**Pro-Asn**

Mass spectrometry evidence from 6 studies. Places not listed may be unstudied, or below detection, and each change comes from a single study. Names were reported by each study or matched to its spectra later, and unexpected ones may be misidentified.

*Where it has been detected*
• jejunum lumen (Homo sapiens); 1 study
• intestinal lumen (Homo sapiens); 1 study
• stool (Homo sapiens); 1 study
• A549 cells (Homo sapiens); 1 study
• A549 cells (Homo sapiens with Rickettsia parkeri); 1 study
• feces (Mus musculus); 1 study

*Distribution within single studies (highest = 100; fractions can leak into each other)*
• Mus musculus: hypothalamus 100, midbrain 95, cerebral cortex 77, pons 73, down to basal ganglia 49

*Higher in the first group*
• high-cellulose purified diet vs low-fiber purified diet, both with anti-PD-1 [feces of female C57BL/6J mice bearing subcutaneous tumors]: 4.3-fold (n=6)

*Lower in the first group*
• Rickettsia parkeri infection (4 days) vs mock-infected [human A549 cells]: 1.9-fold (n=5)

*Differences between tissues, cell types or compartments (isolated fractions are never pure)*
• cerebellum vs cerebral cortex, both 16 weeks old [Mus musculus]: 2.3-fold lower (n=16)